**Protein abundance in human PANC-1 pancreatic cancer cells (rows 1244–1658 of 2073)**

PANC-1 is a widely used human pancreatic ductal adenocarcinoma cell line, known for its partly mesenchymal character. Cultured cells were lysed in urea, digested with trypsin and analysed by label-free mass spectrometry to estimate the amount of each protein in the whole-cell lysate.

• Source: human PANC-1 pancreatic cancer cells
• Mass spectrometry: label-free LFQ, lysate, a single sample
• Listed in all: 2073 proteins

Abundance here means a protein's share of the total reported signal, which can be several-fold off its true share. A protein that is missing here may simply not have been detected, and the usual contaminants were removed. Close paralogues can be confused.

| Gene | Accession | Amount (ppm) |
| --- | --- | --- |
| GIPC1/GIPC3 | O14908 | 55 |
| PTK7 | Q13308 | 55 |
| CAMK2D | Q13557 | 55 |
| SEC23IP | Q9Y6Y8 | 55 |
| PDLIM5 | Q96HC4 | 55 |
| SEPTIN10 | Q9P0V9 | 55 |
| GNPDA1/GNPDA2 | P46926 | 55 |
| FLOT1 | O75955 | 55 |
| SH3GLB1 | Q9Y371 | 54 |
| XPNPEP1 | Q9NQW7 | 54 |
| ACBD3 | Q9H3P7 | 54 |
| FAM98B | Q52LJ0 | 54 |
| CBS | P35520 | 53 |
| YTHDF3 | Q7Z739 | 53 |
| TM9SF3 | Q9HD45 | 53 |
| PSMB9 | P28065 | 53 |
| TMED2 | Q15363 | 53 |
| DYNC1LI1 | Q9Y6G9 | 53 |
| NAA50 | Q9GZZ1 | 53 |
| SURF4 | O15260 | 53 |
| CRYZ | Q08257 | 53 |
| G3BP2 | Q9UN86 | 53 |
| YAP1 | P46937 | 52 |
| SART3 | Q15020 | 52 |
| DNAJB11 | Q9UBS4 | 52 |
| STAU1 | O95793 | 52 |
| NCAPD2 | Q15021 | 52 |
| LACTB2 | Q53H82 | 52 |
| PPIF | P30405 | 52 |
| BAG6 | P46379 | 51 |
| MRTO4 | Q9UKD2 | 51 |
| PPP1CC | P36873 | 51 |
| DCTN3 | O75935 | 51 |
| PNPT1 | Q8TCS8 | 51 |
| PCNP | Q8WW12 | 51 |
| DNM2/DNM3 | P50570 | 51 |
| ACTL6A/ACTL6B | O96019 | 51 |
| ABHD14B | Q96IU4 | 50 |
| MTHFD1L | Q6UB35 | 50 |
| WDR77 | Q9BQA1 | 50 |
| SDCBP | O00560 | 50 |
| AP2A2 | O94973 | 50 |
| RPA3 | P35244 | 50 |
| GSTK1 | Q9Y2Q3 | 50 |
| TNPO3 | Q9Y5L0 | 50 |
| SMC2 | O95347 | 49 |
| TOMM34 | Q15785 | 49 |
| HP1BP3 | Q5SSJ5 | 49 |
| STK24 | Q9Y6E0 | 49 |
| NOC2L | Q9Y3T9 | 49 |
| H1-2/H1-1/H1-6 | P16403 | 49 |
| NUCKS1 | Q9H1E3 | 49 |
| ECPAS | Q5VYK3 | 49 |
| LSM3 | P62310 | 49 |
| NUDCD2 | Q8WVJ2 | 49 |
| VAMP7 | P51809 | 49 |
| TNFAIP2 | Q03169 | 49 |
| LSM7 | Q9UK45 | 49 |
| RAE1 | P78406 | 49 |
| TUBB4A | P04350 | 49 |
| MRE11 | P49959 | 49 |
| NCAPG | Q9BPX3 | 49 |
| DDX19A/DDX19B/DDX25 | Q9NUU7 | 49 |
| CRKL | P46109 | 48 |
| YBX3 | P16989 | 48 |
| ALDH7A1 | P49419 | 48 |
| ZC3HAV1 | Q7Z2W4 | 48 |
| AP1M1 | Q9BXS5 | 48 |
| SRRM1 | Q8IYB3 | 47 |
| SEC23B | Q15437 | 47 |
| LETM1 | O95202 | 47 |
| ZPR1 | O75312 | 47 |
| DNAAF5 | Q86Y56 | 47 |
| FAF2 | Q96CS3 | 47 |
| FBXO2 | Q9UK22 | 47 |
| AP1B1 | Q10567 | 47 |
| TOMM40 | O96008 | 47 |
| ERGIC1 | Q969X5 | 46 |
| HERC4 | Q5GLZ8 | 46 |
| ARL2 | P36404 | 46 |
| ECHDC1 | Q9NTX5 | 46 |
| CUL1 | Q13616 | 46 |
| PRPSAP1 | Q14558 | 46 |
| SCFD1 | Q8WVM8 | 46 |
| TBL1XR1 | Q9BZK7 | 46 |
| SNRNP40 | Q96DI7 | 46 |
| POR | P16435 | 46 |
| SRSF10/SRSF12 | O75494 | 46 |
| ZRANB2 | O95218 | 46 |
| NUP98 | P52948 | 46 |
| DYNC1LI2 | O43237 | 45 |
| POLR2H | P52434 | 45 |
| GALNT7 | Q86SF2 | 45 |
| DDX23 | Q9BUQ8 | 45 |
| XPO7/RANBP17 | Q9UIA9 | 45 |
| SNRPA | P09012 | 45 |
| MESD | Q14696 | 45 |
| SMAD3 | P84022 | 45 |
| PSPC1 | Q8WXF1 | 45 |
| SART1 | O43290 | 45 |
| RPRD1B | Q9NQG5 | 45 |
| EIF2AK2 | P19525 | 45 |
| PPP1CB | P62140 | 45 |
| MYG1 | Q9HB07 | 45 |
| RRP9 | O43818 | 44 |
| AP3D1 | O14617 | 44 |
| CBX1 | P83916 | 44 |
| FTSJ3 | Q8IY81 | 44 |
| PMPCB | O75439 | 44 |
| RUFY1/RUFY3 | Q96T51 | 44 |
| CD47 | Q08722 | 44 |
| SPINT2 | O43291 | 44 |
| AGPS | O00116 | 43 |
| RPA2 | P15927 | 43 |
| PARVA | Q9NVD7 | 43 |
| KIF3B/KIF3C | O15066 | 43 |
| CELF1/CELF2 | Q92879 | 43 |
| NIPSNAP2 | O75323 | 43 |
| AP2M1 | Q96CW1 | 43 |
| UFD1 | Q92890 | 43 |
| DCUN1D1 | Q96GG9 | 43 |
| TJP1 | Q07157 | 43 |
| NDUFB10 | O96000 | 43 |
| ARL3 | P36405 | 43 |
| CTBP2 | P56545 | 43 |
| ARHGAP17/ARHGAP44 | Q68EM7 | 43 |
| MCTS1 | Q9ULC4 | 43 |
| UFC1 | Q9Y3C8 | 43 |
| SSR4 | P51571 | 43 |
| SMARCA5 | O60264 | 42 |
| RO60 | P10155 | 42 |
| SNX6 | Q9UNH7 | 42 |
| ROCK2 | O75116 | 42 |
| GFUS | Q13630 | 42 |
| LYPLA2 | O95372 | 42 |
| CTSZ | Q9UBR2 | 42 |
| TBCE/CHTF18 | Q15813 | 42 |
| TYMP | P19971 | 42 |
| CLUH/PCDHAC2 | O75153 | 42 |
| COX17 | Q14061 | 41 |
| LGMN | Q99538 | 41 |
| PSMG1 | O95456 | 41 |
| ATP5MF | P56134 | 41 |
| HGS | O14964 | 41 |
| ISYNA1 | Q9NPH2 | 41 |
| RHEB | Q15382 | 41 |
| CNOT1 | A5YKK6 | 41 |
| TSFM | P43897 | 41 |
| CDC5L | Q99459 | 41 |
| OGA | O60502 | 41 |
| ZMPSTE24 | O75844 | 41 |
| TSG101 | Q99816 | 40 |
| CD81 | P60033 | 40 |
| HMOX2 | P30519 | 40 |
| ARL1 | P40616 | 40 |
| TPP2 | P29144 | 40 |
| SNW1 | Q13573 | 40 |
| NAA10 | P41227 | 40 |
| TRMT10C | Q7L0Y3 | 40 |
| PRPS2 | P11908 | 40 |
| PRPF6 | O94906 | 40 |
| TRA2A | Q13595 | 39 |
| CTSC | P53634 | 39 |
| NDUFS2 | O75306 | 39 |
| CKS1B | P61024 | 39 |
| STX7 | O15400 | 39 |
| GFM1 | Q96RP9 | 39 |
| PTGES2 | Q9H7Z7 | 39 |
| PTGR1 | Q14914 | 39 |
| ARRB1 | P49407 | 39 |
| NUCB1 | Q02818 | 39 |
| NDUFS5 | O43920 | 39 |
| PYM1 | Q9BRP8 | 39 |
| ANLN | Q9NQW6 | 39 |
| LANCL1 | O43813 | 39 |
| TMX1 | Q9H3N1 | 39 |
| UBA3 | Q8TBC4 | 39 |
| CMBL | Q96DG6 | 39 |
| NDUFV1 | P49821 | 39 |
| CA8 | P35219 | 39 |
| ATG3 | Q9NT62 | 39 |
| UBE2V2 | Q15819 | 39 |
| OXSR1 | O95747 | 38 |
| DAD1 | P61803 | 38 |
| LSM5 | Q9Y4Y9 | 38 |
| CPSF7 | Q8N684 | 38 |
| UBA6 | A0AVT1 | 38 |
| UROD | P06132 | 38 |
| PDCD10 | Q9BUL8 | 38 |
| NUP205 | Q92621 | 38 |
| QTRT1 | Q9BXR0 | 38 |
| ACSL4 | O60488 | 38 |
| M6PR | P20645 | 37 |
| ARPC5L | Q9BPX5 | 37 |
| RHPN2/RHPN2P1 | Q8IUC4 | 37 |
| ERLIN2 | O94905 | 37 |
| SF3A2 | Q15428 | 37 |
| CTSA | P10619 | 37 |
| PPIL1 | Q9Y3C6 | 37 |
| SRPRB | Q9Y5M8 | 37 |
| HEATR1 | Q9H583 | 37 |
| GSR | P00390 | 37 |
| SH3GL1/SH3GL2/SH3GL3 | Q99961 | 37 |
| TCERG1/CBLL1/TCERG1L | O14776 | 37 |
| LARP1/LARP1B | Q6PKG0 | 37 |
| ADA | P00813 | 37 |
| PCYT2 | Q99447 | 37 |
| ADAM10 | O14672 | 37 |
| ACAD9 | Q9H845 | 36 |
| SUMF2 | Q8NBJ7 | 36 |
| SLC25A1 | P53007 | 36 |
| OGT | O15294 | 36 |
| EPS8L2 | Q9H6S3 | 36 |
| ADAR | P55265 | 36 |
| TXLNA | P40222 | 36 |
| CWC15 | Q9P013 | 36 |
| RPS6KA3/RPS6KA6/MASTL/… | P51812 | 36 |
| TAP1 | Q03518 | 36 |
| SLC25A10 | Q9UBX3 | 36 |
| CPD | O75976 | 36 |
| CAP2 | P40123 | 36 |
| BUD31 | P41223 | 36 |
| PPP6C | O00743 | 36 |
| KPNA1 | P52294 | 36 |
| YTHDF2 | Q9Y5A9 | 35 |
| ESYT2 | A0FGR8 | 35 |
| NAE1 | Q13564 | 35 |
| GNL3 | Q9BVP2 | 35 |
| TRIP13 | Q15645 | 35 |
| RALB | P11234 | 35 |
| NLN | Q9BYT8 | 35 |
| PPIE | Q9UNP9 | 35 |
| CAB39/CAB39L | Q9Y376 | 35 |
| BLMH | Q13867 | 35 |
| VAPA | Q9P0L0 | 35 |
| TGOLN2 | O43493 | 35 |
| PEA15 | Q15121 | 35 |
| ZNF326 | Q5BKZ1 | 35 |
| BMS1 | Q14692 | 35 |
| PRMT3 | O60678 | 35 |
| RER1 | O15258 | 35 |
| ARL6IP5 | O75915 | 35 |
| ATG16L1 | Q676U5 | 34 |
| TOMM6 | Q96B49 | 34 |
| GET3 | O43681 | 34 |
| NSDHL | Q15738 | 34 |
| CD2AP | Q9Y5K6 | 34 |
| ALDOC | P09972 | 34 |
| RFC4 | P35249 | 34 |
| SPCS3 | P61009 | 34 |
| STOM | P27105 | 34 |
| FAM50A/FAM50B | Q14320 | 34 |
| IGBP1 | P78318 | 34 |
| CYB5R3 | P00387 | 34 |
| FAM120A/FAM120A2P | Q9NZB2 | 34 |
| ILK | Q13418 | 33 |
| FKBP5 | Q13451 | 33 |
| SRP19 | P09132 | 33 |
| PELP1 | Q8IZL8 | 33 |
| PDLIM7 | Q9NR12 | 33 |
| RAB21 | Q9UL25 | 33 |
| C11orf68 | Q9H3H3 | 33 |
| LSM2 | Q9Y333 | 33 |
| HADH | Q16836 | 33 |
| GEMIN5 | Q8TEQ6 | 33 |
| COX20 | Q5RI15 | 33 |
| SF3B6 | Q9Y3B4 | 33 |
| LUC7L3 | O95232 | 33 |
| PFKL | P17858 | 33 |
| ISOC1 | Q96CN7 | 33 |
| NUP153 | P49790 | 32 |
| LSM12 | Q3MHD2 | 32 |
| PLEKHG2 | Q9H7P9 | 32 |
| SMU1 | Q2TAY7 | 32 |
| PQBP1 | O60828 | 32 |
| TIPIN | Q9BVW5 | 32 |
| WDR44 | Q5JSH3 | 32 |
| AP2S1 | P53680 | 32 |
| TSNAX | Q99598 | 32 |
| THOC6 | Q86W42 | 32 |
| ABR | Q12979 | 32 |
| NCBP1 | Q09161 | 32 |
| LGALS3BP | Q08380 | 32 |
| TKFC | Q3LXA3 | 32 |
| DNPEP | Q9ULA0 | 32 |
| GNAI3 | P08754 | 32 |
| GRSF1 | Q12849 | 32 |
| TATDN1 | Q6P1N9 | 32 |
| LIN7C/LIN7A/LIN7B | Q9NUP9 | 32 |
| PML | P29590 | 32 |
| MSH6 | P52701 | 32 |
| EPHX1 | P07099 | 32 |
| ATL3 | Q6DD88 | 32 |
| RPF2 | Q9H7B2 | 31 |
| SF3B5 | Q9BWJ5 | 31 |
| TOR1AIP1 | Q5JTV8 | 31 |
| NUBP2 | Q9Y5Y2 | 31 |
| SRSF11 | Q05519 | 31 |
| ATP6V0D1 | P61421 | 31 |
| MT1E/MT1M/MT1L/… | P04732 | 31 |
| MCCC2 | Q9HCC0 | 31 |
| WDR12 | Q9GZL7 | 31 |
| DHCR7 | Q9UBM7 | 31 |
| CHCHD2/CHCHD2P9 | Q9Y6H1 | 31 |
| MYADM | Q96S97 | 31 |
| SEC63 | Q9UGP8 | 31 |
| KRAS | P01116 | 31 |
| ME2 | P23368 | 31 |
| BRIX1 | Q8TDN6 | 31 |
| DBI | P07108 | 31 |
| CIAO1 | O76071 | 31 |
| SON | P18583 | 31 |
| PPCS | Q9HAB8 | 31 |
| MEMO1 | Q9Y316 | 31 |
| CBFB | Q13951 | 31 |
| MRPL1 | Q9BYD6 | 31 |
| ARF6 | P62330 | 31 |
| PTK2 | Q05397 | 31 |
| CASP3 | P42574 | 30 |
| SYNGR2 | O43760 | 30 |
| LSM6 | P62312 | 30 |
| NDUFA9 | Q16795 | 30 |
| MTREX | P42285 | 30 |
| PITRM1 | Q5JRX3 | 30 |
| KPNA3 | O00505 | 30 |
| PLRG1 | O43660 | 30 |
| PRPF4 | O43172 | 30 |
| ELOVL1 | Q9BW60 | 30 |
| FAF1 | Q9UNN5 | 30 |
| UBE3A | Q05086 | 30 |
| SRP54 | P61011 | 30 |
| RFC2 | P35250 | 30 |
| MTX2 | O75431 | 30 |
| DAP3 | P51398 | 30 |
| DYNLT1 | P63172 | 30 |
| BOP1 | Q14137 | 30 |
| CLINT1 | Q14677 | 30 |
| DFFA | O00273 | 30 |
| CRTAP | O75718 | 30 |
| CBL/CBLB | P22681 | 30 |
| CCDC124 | Q96CT7 | 30 |
| ATP1B1 | P05026 | 30 |
| DDX27 | Q96GQ7 | 30 |
| AFG3L2 | Q9Y4W6 | 30 |
| AP3B1/AP3B2 | O00203 | 29 |
| BCAS2 | O75934 | 29 |
| TM9SF2 | Q99805 | 29 |
| SHC1 | P29353 | 29 |
| NHERF2 | Q15599 | 29 |
| NEDD4 | P46934 | 29 |
| NDUFB1 | O75438 | 29 |
| RPE/RPEL1 | Q96AT9 | 29 |
| TICAM2/TMED7 | Q86XR7 | 29 |
| CES1/CES1P1 | P23141 | 29 |
| BYSL | Q13895 | 29 |
| IST1 | P53990 | 29 |
| TP53 | P04637 | 29 |
| GBE1 | Q04446 | 29 |
| PGRMC1 | O00264 | 29 |
| TECR | Q9NZ01 | 29 |
| NUP214 | P35658 | 29 |
| EIF2B1 | Q14232 | 29 |
| IDI1/IDI2 | Q13907 | 29 |
| ABRACL | Q9P1F3 | 28 |
| RRAS | P10301 | 28 |
| HMGCL | P35914 | 28 |
| DNAJA3 | Q96EY1 | 28 |
| MAGED2/TRO | Q9UNF1 | 28 |
| RAVER1 | Q8IY67 | 28 |
| SMARCC1/SARDH | Q92922 | 28 |
| HIGD1A | Q9Y241 | 28 |
| KLC2 | Q9H0B6 | 28 |
| PURA | Q00577 | 28 |
| NDUFB11 | Q9NX14 | 28 |
| PDE5A | O76074 | 28 |
| NUP160 | Q12769 | 28 |
| CRYBG1 | Q9Y4K1 | 28 |
| CHMP4A | Q9BY43 | 28 |
| COPS7B | Q9H9Q2 | 28 |
| USP10 | Q14694 | 28 |
| COPG2 | Q9UBF2 | 28 |
| APOL2 | Q9BQE5 | 28 |
| FLYWCH2/FLYWCH1 | Q96CP2 | 28 |
| PSMB8 | P28062 | 28 |
| FTH1 | P02794 | 27 |
| HIBADH | P31937 | 27 |
| SIRT2 | Q8IXJ6 | 27 |
| NDUFA8 | P51970 | 27 |
| IKBIP | Q70UQ0 | 27 |
| TRIM21 | P19474 | 27 |
| UBTF | P17480 | 27 |
| PPAT | Q06203 | 27 |
| HM13 | Q8TCT9 | 27 |
| LSM4 | Q9Y4Z0 | 27 |
| USP9X/USP9Y | Q93008 | 27 |
| DDX47 | Q9H0S4 | 27 |
| NECTIN2 | Q92692 | 27 |
| POLR2E | P19388 | 27 |
| FLOT2 | Q14254 | 27 |
| UFL1 | O94874 | 27 |
| P3H1 | Q32P28 | 27 |
| AASDHPPT | Q9NRN7 | 27 |
| NUFIP2 | Q7Z417 | 27 |
| LNPEP | Q9UIQ6 | 27 |
| ECI2 | O75521 | 27 |
| DNTTIP2 | Q5QJE6 | 27 |
| ABCD3 | P28288 | 27 |
| DIABLO | Q9NR28 | 27 |
| DNAJC10 | Q8IXB1 | 27 |
| FNTA | P49354 | 27 |
| DDX42 | Q86XP3 | 27 |
| THUMPD1 | Q9NXG2 | 27 |
| PNN | Q9H307 | 27 |
| IVD | P26440 | 27 |
| IFI35 | P80217 | 26 |